# Trypanosoma cruzi C4B63_24g365 – Putative retrotransposon hot spot (RHS) protein [A0A2V2VEA7]

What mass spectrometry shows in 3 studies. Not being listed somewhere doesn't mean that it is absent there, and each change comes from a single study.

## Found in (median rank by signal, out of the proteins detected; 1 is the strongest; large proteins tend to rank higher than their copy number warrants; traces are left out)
• cultured cells	rank 200 of 3200 (1 study)
• cultured cells (Trypanosoma cruzi with Rattus norvegicus)	rank 290 of 3100 (1 study)
• trypomastigotes	rank 1300 of 2300 (1 study)

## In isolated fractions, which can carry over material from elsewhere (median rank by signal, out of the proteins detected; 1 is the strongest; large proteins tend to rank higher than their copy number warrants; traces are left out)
• cultured cells, soluble fraction	rank 100 of 2000 (1 study)

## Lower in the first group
• cell-derived trypomastigotes vs epimastigotes — Trypanosoma cruzi Sylvio X10 cell culture-derived trypomastigotes from infected H9-C2 cardiomyocyte cultures vs Trypanosoma cruzi Sylvio X10 epimastigotes from axenic culture — 1.3x (n=4)